**Gallus gallus BANF1, Uncharacterized protein**

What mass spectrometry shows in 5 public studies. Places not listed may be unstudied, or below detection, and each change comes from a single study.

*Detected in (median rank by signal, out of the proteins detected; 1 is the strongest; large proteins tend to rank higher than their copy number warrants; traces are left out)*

* midbrain | #460 of 5800 (1 study)
* DT40 cells | #840 of 6100 (1 study)
* chondrogenic micromass culture | #3300 of 5900 (1 study)
* bursa of Fabricius (Gallus gallus with Reticuloendotheliosis virus) | #3800 of 5600 (1 study)

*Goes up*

* day 15 vs day 1 of chondrogenic culture, in chondrogenic micromass cultures from chicken embryonic limb bud chondroprogenitor cells: 3-fold (n=3)
* day 6 vs day 1 of chondrogenic culture, in chondrogenic micromass cultures from chicken embryonic limb bud chondroprogenitor cells: 1.9-fold (n=3)

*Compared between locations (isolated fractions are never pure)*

* migrasomes (trypsin) vs cell body, in Gallus gallus embryo cells: 1.8-fold higher (n=2)